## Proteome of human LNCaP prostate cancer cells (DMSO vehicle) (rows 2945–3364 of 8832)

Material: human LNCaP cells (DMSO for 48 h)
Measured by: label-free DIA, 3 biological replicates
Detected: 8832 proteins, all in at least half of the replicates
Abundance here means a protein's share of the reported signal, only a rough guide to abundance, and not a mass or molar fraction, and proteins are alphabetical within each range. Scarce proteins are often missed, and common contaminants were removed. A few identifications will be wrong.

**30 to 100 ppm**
ATP-binding cassette sub-family B member 10, mitochondrial (ABCB10)
Mitochondrial potassium channel ATP-binding subunit (ABCB8)
Phosphatidylserine lipase ABHD16A (ABHD16A)
Monoacylglycerol lipase ABHD6 (ABHD6)
Arf-GAP with coiled-coil, ANK repeat and PH domain-containing protein 2 (ACAP2)
Peroxisomal acyl-coenzyme A oxidase 3 (ACOX3)
Malonate--CoA ligase ACSF3, mitochondrial (ACSF3)
Beta-centractin (ACTR1B)
Adenosine deaminase (ADA)
AF4/FMR2 family member 4 (AFF4)
Arf-GAP domain and FG repeat-containing protein 2 (AGFG2)
Protein argonaute-1 (AGO1)
Protein argonaute-2 (AGO2)
1-acyl-sn-glycerol-3-phosphate acyltransferase alpha (AGPAT1)
1-acyl-sn-glycerol-3-phosphate acyltransferase epsilon (AGPAT5)
A-kinase anchor protein 1, mitochondrial (AKAP1)
A-kinase anchor protein 8-like (AKAP8L)
AKT-interacting protein (AKTIP)
Aldehyde dehydrogenase family 16 member A1 (ALDH16A1)
DNA oxidative demethylase ALKBH2 (ALKBH2)
Anaphase-promoting complex subunit 5 (ANAPC5)
Anaphase-promoting complex subunit 7 (ANAPC7)
Serine/threonine-protein phosphatase 6 regulatory ankyrin repeat subunit A (ANKRD28)
Acidic leucine-rich nuclear phosphoprotein 32 family member E (ANP32E)
DCC-interacting protein 13-beta (APPL2)
ADP-ribosylation factor GTPase-activating protein 1 (ARFGAP1)
Brefeldin A-inhibited guanine nucleotide-exchange protein 3 (ARFGEF3)
Rho GTPase-activating protein 29 (ARHGAP29)
Rho guanine nucleotide exchange factor 2 (ARHGEF2)
Rho guanine nucleotide exchange factor 5 (ARHGEF5)
Beta-arrestin-2 (ARRB2)
Splicing regulator ARVCF (ARVCF)
Activating signal cointegrator 1 complex subunit 3 (ASCC3)
Probable bifunctional dTTP/UTP pyrophosphatase/methyltransferase protein (ASMTL)
Tether containing UBX domain for GLUT4 (ASPSCR1)
ATPase family AAA domain-containing protein 3B (ATAD3B)
Arginyl-tRNA--protein transferase 1 (ATE1)
Cysteine protease ATG4A (ATG4A)
Calcium-transporting ATPase type 2C member 1 (ATP2C1)
V-type proton ATPase 116 kDa subunit a 1 (ATP6V0A1)
V-type proton ATPase subunit D (ATP6V1D)
Transcriptional regulator ATRX (ATRX)
Ataxin-3 (ATXN3)
Late secretory pathway protein AVL9 homolog (AVL9)
Zinc-alpha-2-glycoprotein (AZGP1)
BAR/IMD domain-containing adapter protein 2-like 1 (BAIAP2L1)
BH3-interacting domain death agonist (BID)
BolA-like protein 1 (BOLA1)
BUD13 homolog (BUD13)
Histone-arginine methyltransferase CARM1 (CARM1)
Probable cysteine--tRNA ligase, mitochondrial (CARS2)
Calpastatin (CAST)
Cytosolic arginine sensor for mTORC1 subunit 2 (CASTOR2)
E3 SUMO-protein ligase CBX4 (CBX4)
Coiled-coil domain-containing protein 22 (CCDC22)
Coiled-coil domain-containing protein 50 (CCDC50)
G2/mitotic-specific cyclin-B1 (CCNB1)
CD2 antigen cytoplasmic tail-binding protein 2 (CD2BP2)
CD320 antigen (CD320)
Cell division cycle protein 27 homolog (CDC27)
Cyclin-dependent kinase 12 (CDK12)
Cyclin-dependent kinase 16 (CDK16)
Centrin-2 (CETN2)
Craniofacial development protein 1 (CFDP1)
Cofilin-2 (CFL2)
Mitochondrial intermembrane space import and assembly protein 40 (CHCHD4)
Choline dehydrogenase, mitochondrial (CHDH)
Charged multivesicular body protein 7 (CHMP7)
Cyclin-dependent kinases regulatory subunit 1 (CKS1B)
CLIP-associating protein 2 (CLASP2)
Claudin-7 (CLDN7)
Lipid scramblase CLPTM1L (CLPTM1L)
Calponin-2 (CNN2)
CCR4-NOT transcription complex subunit 6 (CNOT6)
Cytochrome c oxidase assembly factor 7 (COA7)
Conserved oligomeric Golgi complex subunit 3 (COG3)
Coilin (COIL)
COP9 signalosome complex subunit 7b (COPS7B)
Ubiquinone biosynthesis O-methyltransferase, mitochondrial (COQ3)
Serine/threonine-protein phosphatase CPPED1 (CPPED1)
Cleavage and polyadenylation specificity factor subunit 1 (CPSF1)
Adapter molecule crk (CRK)
Crooked neck-like protein 1 (CRNKL1)
Peroxisomal carnitine O-octanoyltransferase (CROT)
Casein kinase I isoform epsilon (CSNK1E)
Casein kinase I isoform gamma-2 (CSNK1G2)
Casein kinase II subunit alpha' (CSNK2A2)
Cleavage stimulation factor subunit 2 tau variant (CSTF2T)
CTD small phosphatase-like protein 2 (CTDSPL2)
Cystathionine gamma-lyase (CTH)
RNA polymerase-associated protein CTR9 homolog (CTR9)
Protein CUSTOS (CUSTOS)
CWF19-like protein 1 (CWF19L1)
Transmembrane ascorbate-dependent reductase CYB561 (CYB561)
Cell cycle regulator of non-homologous end joining (CYREN)
Cytohesin-2 (CYTH2)
CXXC motif containing zinc binding protein (CZIB)
D-2-hydroxyglutarate dehydrogenase, mitochondrial (D2HGDH)
DDB1- and CUL4-associated factor 6 (DCAF6)
Dynactin subunit 4 (DCTN4)
Probable ATP-dependent RNA helicase DDX52 (DDX52)
Deoxyribose-phosphate aldolase (DERA)
DNA fragmentation factor subunit beta (DFFB)
Dehydrogenase/reductase SDR family member 1 (DHRS1)
Pre-mRNA-splicing factor ATP-dependent RNA helicase DHX16 (DHX16)
Putative ATP-dependent RNA helicase DHX57 (DHX57)
Disco-interacting protein 2 homolog B (DIP2B)
Disks large homolog 1 (DLG1)
Disks large homolog 3 (DLG3)
DnaJ homolog subfamily C member 9 (DNAJC9)
Deoxynucleotidyltransferase terminal-interacting protein 1 (DNTTIP1)
Deoxynucleotidyltransferase terminal-interacting protein 2 (DNTTIP2)
Dedicator of cytokinesis protein 7 (DOCK7)
Dolichyldiphosphatase 1 (DOLPP1)
Diphthine--ammonia ligase (DPH6)
Dipeptidyl peptidase 9 (DPP9)
Dual specificity protein phosphatase 12 (DUSP12)
Dymeclin (DYM)
Cytoplasmic dynein 1 intermediate chain 2 (DYNC1I2)
Enhancer of mRNA-decapping protein 3 (EDC3)
Egl nine homolog 1 (EGLN1)
Etoposide-induced protein 2.4 homolog (EI24)
eIF-2-alpha kinase GCN2 (EIF2AK4)
Eukaryotic translation initiation factor 4B (EIF4B)
Eukaryotic translation initiation factor 4 gamma 3 (EIF4G3)
Very long chain fatty acid elongase 1 (ELOVL1)
Elongator complex protein 1 (ELP1)
Echinoderm microtubule-associated protein-like 4 (EML4)
Histone acetyltransferase p300 (EP300)
Endoplasmic reticulum aminopeptidase 1 (ERAP1)
Receptor tyrosine-protein kinase erbB-2 (ERBB2)
General transcription and DNA repair factor IIH helicase subunit XPD (ERCC2)
Epithelial splicing regulatory protein 1 (ESRP1)
Extended synaptotagmin-2 (ESYT2)
Ethanolamine kinase 1 (ETNK1)
Exosome complex component CSL4 (EXOSC1)
Protein FAM98A (FAM98A)
Phenylalanine--tRNA ligase, mitochondrial (FARS2)
Fermitin family homolog 2 (FERMT2)
FHF complex subunit HOOK interacting protein 2A (FHIP2A)
Acyl-coenzyme A diphosphatase FITM2 (FITM2)
Peptidyl-prolyl cis-trans isomerase FKBP11 (FKBP11)
Peptidyl-prolyl cis-trans isomerase FKBP9 (FKBP9)
Formin-binding protein 4 (FNBP4)
tRNA (cytidine(32)/guanosine(34)-2'-O)-methyltransferase (FTSJ1)
Tissue alpha-L-fucosidase (FUCA1)
Large ribosomal subunit protein mL64 (GADD45GIP1)
G antigen 12B/C/D/E (GAGE12B/GAGE12H/GAGE12J/…)
2-amino-3-ketobutyrate coenzyme A ligase, mitochondrial (GCAT)
Vitamin K-dependent gamma-carboxylase (GGCX)
Glucose-induced degradation protein 8 homolog (GID8)
DNA replication complex GINS protein PSF2 (GINS2)
PDZ domain-containing protein GIPC1 (GIPC1)
Cytokine-like nuclear factor N-PAC (GLYR1)
GDP-mannose 4,6 dehydratase (GMDS)
Guanine nucleotide-binding protein-like 1 (GNL1)
Golgin subfamily A member 7 (GOLGA7)
Golgi phosphoprotein 3-like (GOLPH3L)
Golgi-associated PDZ and coiled-coil motif-containing protein (GOPC)
Golgi SNAP receptor complex member 2 (GOSR2)
Glycerol-3-phosphate dehydrogenase 1-like protein (GPD1L)
Glycogen synthase kinase-3 alpha (GSK3A)
Glycogen synthase kinase-3 beta (GSK3B)
Transcription initiation factor IIE subunit beta (GTF2E2)
General transcription factor 3C polypeptide 2 (GTF3C2)
General transcription factor 3C polypeptide 5 (GTF3C5)
GTP-binding protein 1 (GTPBP1)
PTB domain-containing engulfment adapter protein 1 (GULP1)
HEAT repeat-containing protein 5A (HEATR5A)
Protein HEXIM2 (HEXIM2)
Homogentisate 1,2-dioxygenase (HGD)
Adenosine 5'-monophosphoramidase HINT3 (HINT3)
HLA class I histocompatibility antigen, A alpha chain (HLA-A)
HLA class I histocompatibility antigen, C alpha chain (HLA-C)
HLA class II histocompatibility antigen, DQ beta 1 chain (HLA-DQB1)
Protein Hook homolog 1 (HOOK1)
BLOC-2 complex member HPS5 (HPS5)
GTPase HRas (HRAS)
Inactive hydroxysteroid dehydrogenase-like protein 1 (HSDL1)
17S U2 SnRNP complex component HTATSF1 (HTATSF1)
Huntingtin (HTT)
Protein-S-isoprenylcysteine O-methyltransferase (ICMT)
U3 small nucleolar ribonucleoprotein protein IMP4 (IMP4)
Inositol monophosphatase 2 (IMPA2)
Integrator complex subunit 14 (INTS14)
Integrator complex subunit 5 (INTS5)
Integrator complex subunit 9 (INTS9)
Interleukin-1 receptor-associated kinase 1 (IRAK1)
Pre-mRNA-splicing factor ISY1 homolog (ISY1)
E3 ubiquitin-protein ligase Itchy homolog (ITCH)
Integrin alpha-V (ITGAV)
Inositol 1,4,5-trisphosphate-gated calcium channel ITPR1 (ITPR1)
Sickle tail protein homolog (KIAA1217)
Kinase D-interacting substrate of 220 kDa (KIDINS220)
Kinesin-like protein KIF22 (KIF22)
Importin subunit alpha-5 (KPNA1)
Importin subunit alpha-4 (KPNA3)
LINE-1 retrotransposable element ORF1 protein (L1RE1)
Laminin subunit beta-2 (LAMB2)
La-related protein 7 (LARP7)
LEM domain-containing protein 2 (LEMD2)
Galectin-3-binding protein (LGALS3BP)
LIM domain-containing protein 1 (LIMD1)
LLGL scribble cell polarity complex component 2 (LLGL2)
E3 ubiquitin-protein ligase LRSAM1 (LRSAM1)
Large subunit GTPase 1 homolog (LSG1)
Protein LSM14 homolog A (LSM14A)
Luc7-like protein 3 (LUC7L3)
Cell growth-regulating nucleolar protein (LYAR)
Tyrosine-protein kinase Lyn (LYN)
ADP-ribose glycohydrolase MACROD1 (MACROD1)
Mitochondrial assembly of ribosomal large subunit protein 1 (MALSU1)
Dual specificity mitogen-activated protein kinase kinase 4 (MAP2K4)
Dual specificity mitogen-activated protein kinase kinase 6 (MAP2K6)
Mitogen-activated protein kinase kinase kinase kinase 4 (MAP4K4)
Ensconsin (MAP7)
Mitogen-activated protein kinase 3 (MAPK3)
Mitogen-activated protein kinase 8 (MAPK8)
Serine/threonine-protein kinase MARK2 (MARK2)
MTOR-associated protein MEAK7 (MEAK7)
Mediator of RNA polymerase II transcription subunit 17 (MED17)
Mediator of RNA polymerase II transcription subunit 20 (MED20)
Mediator of RNA polymerase II transcription subunit 23 (MED23)
N(6)-adenosine-methyltransferase catalytic subunit METTL3 (METTL3)
Mitofusin-2 (MFN2)
Major facilitator superfamily domain-containing protein 10 (MFSD10)
Mid1-interacting protein 1 (MID1IP1)
Proliferation marker protein Ki-67 (MKI67)
Protein ENL (MLLT1)
Malonyl-CoA decarboxylase, mitochondrial (MLYCD)
U3 small nucleolar ribonucleoprotein protein MPP10 (MPHOSPH10)
M-phase phosphoprotein 8 (MPHOSPH8)
Mpv17-like protein 2 (MPV17L2)
Large ribosomal subunit protein uL1m (MRPL1)
Large ribosomal subunit protein bL35m (MRPL35)
Small ribosomal subunit protein uS10m (MRPS10)
Ribosome-recycling factor, mitochondrial (MRRF)
Methionyl-tRNA formyltransferase, mitochondrial (MTFMT)
Phosphatidylinositol-3,5-bisphosphate 3-phosphatase MTMR6 (MTMR6)
Poly(A) RNA polymerase, mitochondrial (MTPAP)
Major vault protein (MVP)
E3 ubiquitin-protein ligase MYCBP2 (MYCBP2)
Unconventional myosin-XVIIIa (MYO18A)
N-alpha-acetyltransferase 20 (NAA20)
N-alpha-acetyltransferase 30 (NAA30)
N-alpha-acetyltransferase 40 (NAA40)
Arylamine N-acetyltransferase 1 (NAT1)
Nibrin (NBN)
Condensin-2 complex subunit D3 (NCAPD3)
Nuclear cap-binding protein subunit 2 (NCBP2)
NADH dehydrogenase [ubiquinone] 1 alpha subcomplex subunit 7 (NDUFA7)
NADH dehydrogenase [ubiquinone] 1 beta subcomplex subunit 4 (NDUFB4)
E3 ubiquitin-protein ligase NEDD4 (NEDD4)
Serine/threonine-protein kinase Nek7 (NEK7)
Negative elongation factor B (NELFB)
Glycylpeptide N-tetradecanoyltransferase 1 (NMT1)
Nucleolar protein 11 (NOL11)
U3 small nucleolar RNA-associated protein NOL7 (NOL7)
Neuroplastin (NPTN)
Nuclear respiratory factor 1 (NRF1)
tRNA (cytosine(72)-C(5))-methyltransferase NSUN6 (NSUN6)
NAD-capped RNA hydrolase NUDT12 (NUDT12)
Nucleoporin Nup43 (NUP43)
Nucleoporin p58/p45 (NUP58)
Nuclear valosin-containing protein-like (NVL)
ADP-ribose glycohydrolase OARD1 (OARD1)
2'-5'-oligoadenylate synthase 3 (OAS3)
Protein odr-4 homolog (ODR4)
Origin recognition complex subunit 3 (ORC3)
Origin recognition complex subunit 5 (ORC5)
Oxysterol-binding protein-related protein 9 (OSBPL9)
OTU domain-containing protein 4 (OTUD4)
Prolyl 3-hydroxylase 1 (P3H1)
Phosphofurin acidic cluster sorting protein 1 (PACS1)
PAN2-PAN3 deadenylation complex catalytic subunit PAN2 (PAN2)
4'-phosphopantetheine phosphatase (PANK4)
Beta-parvin (PARVB)
InaD-like protein (PATJ)
Protein PAT1 homolog 1 (PATL1)
Propionyl-CoA carboxylase alpha chain, mitochondrial (PCCA)
Choline-phosphate cytidylyltransferase A (PCYT1A)
Ethanolamine-phosphate cytidylyltransferase (PCYT2)
Phosducin-like protein (PDCL)
PDZ and LIM domain protein 7 (PDLIM7)
Peroxisomal trans-2-enoyl-CoA reductase (PECR)
Peroxisomal biogenesis factor 3 (PEX3)
Prefoldin subunit 4 (PFDN4)
PHD finger protein 23 (PHF23)
Phytanoyl-CoA dioxygenase, peroxisomal (PHYH)
E3 SUMO-protein ligase PIAS2 (PIAS2)
Phosphatidylinositol N-acetylglucosaminyltransferase subunit Q (PIGQ)
GPI-anchor transamidase component PIGU (PIGU)
PIH1 domain-containing protein 1 (PIH1D1)
Phosphatidylinositol 3-kinase catalytic subunit type 3 (PIK3C3)
Lysosomal phospholipase A and acyltransferase (PLA2G15)
PMS1 protein homolog 1 (PMS1)
Patatin-like phospholipase domain-containing protein 2 (PNPLA2)
DNA polymerase delta subunit 3 (POLD3)
DNA-directed RNA polymerases I and III subunit RPAC1 (POLR1C)
DNA-directed RNA polymerase I subunit RPA43 (POLR1F)
DNA-directed RNA polymerase III subunit RPC1 (POLR3A)
DNA-directed RNA polymerase III subunit RPC6 (POLR3F)
Proteasome maturation protein (POMP)
POU domain, class 2, transcription factor 1 (POU2F1)
Peptidyl-prolyl cis-trans isomerase E (PPIE)
Peptidyl-prolyl cis-trans isomerase G (PPIG)
Peptidyl-prolyl cis-trans isomerase-like 3 (PPIL3)
Neurabin-2 (PPP1R9B)
Serine/threonine-protein phosphatase 4 regulatory subunit 3A (PPP4R3A)
5'-AMP-activated protein kinase subunit gamma-1 (PRKAG1)
Protein kinase C iota type (PRKCI)
Polypyrimidine tract-binding protein 3 (PTBP3)
Pentatricopeptide repeat-containing protein 1, mitochondrial (PTCD1)
Tyrosine-protein phosphatase non-receptor type 2 (PTPN2)
Pituitary tumor-transforming gene 1 protein-interacting protein (PTTG1IP)
Pumilio homolog 1 (PUM1)
Pseudouridylate synthase 1 homolog (PUS1)
tRNA pseudouridine(38/39) synthase (PUS3)
Queuosine 5'-phosphate N-glycosylase/hydrolase (QNG1)
Glutamyl-tRNA(Gln) amidotransferase subunit A, mitochondrial (QRSL1)
R3H and coiled-coil domain-containing protein 1 (R3HCC1)
Rab11 family-interacting protein 1 (RAB11FIP1)
Ras-related protein Rab-22A (RAB22A)
Ras-related protein Rab-25 (RAB25)
Ras-related protein Rab-3B (RAB3B)
Ras-related protein Rab-9A (RAB9A)
Rab-like protein 3 (RABL3)
Ras-related protein Ral-A (RALA)
Ral GTPase-activating protein subunit beta (RALGAPB)
RNA guanine-N7 methyltransferase activating subunit (RAMAC)
Ran-binding protein 9 (RANBP9)
RNA-binding protein 15 (RBM15)
Pre-mRNA-splicing factor RBM22 (RBM22)
Rhomboid domain-containing protein 2 (RHBDD2)
GTP-binding protein Rheb (RHEB)
E3 ubiquitin-protein ligase RNF126 (RNF126)
E3 ubiquitin-protein ligase RING2 (RNF2)
Rho-associated protein kinase 1 (ROCK1)
RNA polymerase II-associated protein 3 (RPAP3)
Ribosome production factor 1 (RPF1)
Ribosomal protein S6 kinase beta-2 (RPS6KB2)
Ras-related GTP-binding protein A (RRAGA)
Lysine-specific demethylase 9 (RSBN1)
RNA polymerase-associated protein RTF1 homolog (RTF1)
Replication termination factor 2 (RTF2)
Rhotekin (RTKN)
Stearoyl-CoA desaturase (SCD)
Selenocysteine lyase (SCLY)
Serpin B7 (SERPINB7)
Histone-lysine N-methyltransferase SETDB1 (SETDB1)
Splicing factor 3A subunit 2 (SF3A2)
Single Ig IL-1-related receptor (SIGIRR)
NAD-dependent protein deacetylase sirtuin-2 (SIRT2)
Superkiller complex protein 2 (SKIC2)
Superkiller complex protein 3 (SKIC3)
SLAIN motif-containing protein 2 (SLAIN2)
Solute carrier family 12 member 7 (SLC12A7)
Electrogenic aspartate/glutamate antiporter SLC25A12, mitochondrial (SLC25A12)
Mitochondrial carnitine/acylcarnitine carrier protein (SLC25A20)
Long-chain fatty acid transport protein 2 (SLC27A2)
Probable proton-coupled zinc antiporter SLC30A4 (SLC30A4)
Solute carrier family 35 member E1 (SLC35E1)
Sodium/myo-inositol cotransporter (SLC5A3)
Cystine/glutamate transporter (SLC7A11)
Ribosome biogenesis protein SLX9 homolog (SLX9)
Stromal membrane-associated protein 1 (SMAP1)
Survival of motor neuron-related-splicing factor 30 (SMNDC1)
Histone-lysine N-methyltransferase SMYD3 (SMYD3)
SNARE-associated protein Snapin (SNAPIN)
Sorting nexin-9 (SNX9)
Signal peptide peptidase-like 2A (SPPL2A)
Serine palmitoyltransferase 1 (SPTLC1)
S1 RNA-binding domain-containing protein 1 (SRBD1)
Cohesin subunit SA-2 (STAG2)
Signal transducing adapter molecule 2 (STAM2)
Signal transducer and activator of transcription 5B (STAT5B)
Starch-binding domain-containing protein 1 (STBD1)
Serine/threonine-protein kinase 4 (STK4)
Syntaxin-16 (STX16)
Syntaxin-binding protein 1 (STXBP1)
Deoxyribonuclease TATDN1 (TATDN1)
Testis development-related protein (TDRP)
Tuftelin-interacting protein 11 (TFIP11)
Thiamine-triphosphatase (THTPA)
Transmembrane emp24 domain-containing protein 3 (TMED3)
Transmembrane emp24 domain-containing protein 4 (TMED4)
Transmembrane protein 141 (TMEM141)
TOM1-like protein 1 (TOM1L1)
Torsin-2A (TOR2A)
TP53-regulated inhibitor of apoptosis 1 (TRIAP1)
Tripartite motif-containing protein 26 (TRIM26)
Zinc finger protein RFP (TRIM27)
Thyroid receptor-interacting protein 11 (TRIP11)
Tetratricopeptide repeat protein 19, mitochondrial (TTC19)
Tubulin beta-4A chain (TUBB4A)
Gamma-tubulin complex component 4 (TUBGCP4)
Alpha-taxilin (TXLNA)
Ubiquitin-associated domain-containing protein 2 (UBAC2)
Ubiquitin-conjugating enzyme E2 T (UBE2T)
Ubiquitin-protein ligase E3A (UBE3A)
Uridine-cytidine kinase 2 (UCK2)
E3 ubiquitin-protein ligase UHRF1 (UHRF1)
Nucleolar pre-ribosomal-associated protein 1 (URB1)
Ubiquitin carboxyl-terminal hydrolase 19 (USP19)
Vesicle-associated membrane protein 7 (VAMP7)
Guanine nucleotide exchange factor VAV2 (VAV2)
Vacuole membrane protein 1 (VMP1)
Intermembrane lipid transfer protein VPS13C (VPS13C)
Vacuolar protein sorting-associated protein 45 (VPS45)
Vacuolar protein sorting-associated protein 4A (VPS4A)
Serine/threonine-protein kinase VRK3 (VRK3)
WD repeat-containing protein 70 (WDR70)
Protein Wiz (WIZ)
Telomerase Cajal body protein 1 (WRAP53)
ATPase WRNIP1 (WRNIP1)
Xylulose kinase (XYLB)
Synaptobrevin homolog YKT6 (YKT6)
Zinc finger CCCH domain-containing protein 14 (ZC3H14)
Zinc finger C3HC-type protein 1 (ZC3HC1)
Zinc finger protein 428 (ZNF428)